**Bordetella pertussis Probable ATP-binding protein YbiT (BP1706) [Q7VXP1]**

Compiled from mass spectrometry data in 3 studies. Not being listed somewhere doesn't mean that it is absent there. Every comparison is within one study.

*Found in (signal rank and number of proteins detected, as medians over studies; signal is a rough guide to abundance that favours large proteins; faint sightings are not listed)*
- cultured cells: rank 1400 of 2300 (1 study)

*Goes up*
- hfq deletion vs wild type, both in iron-depleted medium — Bordetella pertussis Tohama I cultured in Steiner-Scholte medium — quantified only in hfq mutant iron-depleted (n=4)
- 50 mM MgSO4 modulating conditions vs non-modulating conditions, in wild type — Bordetella pertussis Tohama I cells grown in Stainer-Scholte medium — 2.5x (n=5)

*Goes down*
- 18 h 45 min vs 12 h of batch culture — Bordetella pertussis Tohama I cells from batch bioreactor cultures in chemically defined Stainer-Scholte-derived medium — 4.1x (n=3)